## Mus musculus Rab11fip3 Rab11 family-interacting protein 3

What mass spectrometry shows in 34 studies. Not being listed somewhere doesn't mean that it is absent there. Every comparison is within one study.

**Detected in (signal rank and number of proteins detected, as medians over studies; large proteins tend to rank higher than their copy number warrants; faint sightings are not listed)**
kidney tubules  rank 1200 of 6100 (2 studies, 1100 to 1300)
abscess interface (Mus musculus with Staphylococcus aureus)  rank 1200 of 2200 (1 study)
glomerulus  rank 2600 of 7200 (2 studies, 2400 to 2800)
kidney  rank 2300 of 5800 (20 studies, middle half 1900 to 2800)
intestine  rank 2700 of 7800 (2 studies, 1800 to 3700)
testis  rank 3700 of 7200 (5 studies, 3100 to 4800)
brain  rank 4900 of 11000 (1 study)
small intestine  rank 4400 of 6900 (1 study)

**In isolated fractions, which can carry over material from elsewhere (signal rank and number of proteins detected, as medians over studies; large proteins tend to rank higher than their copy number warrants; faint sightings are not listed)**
kidney, nuclear extract  rank 2100 of 7200 (1 study)

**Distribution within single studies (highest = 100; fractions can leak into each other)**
kidney 100, liver 37, brain 31
kidney 100, gonadal adipose tissue 61, heart 61, brain 34, down to small intestine 30

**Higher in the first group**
dietary restriction vs ad libitum feeding — small intestinal crypts of young mice — 2.3-fold (n=4)

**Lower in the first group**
Pkp2 conditional knockout vs control — right ventricle of mice — 2.3-fold (n=5)

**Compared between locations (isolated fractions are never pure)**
kidney vs brain — Mus musculus — 3.2-fold higher (n=2)
kidney vs liver, ZT4 — Mus musculus nuclear extract — quantified only in Kidney ZT4 (n=3)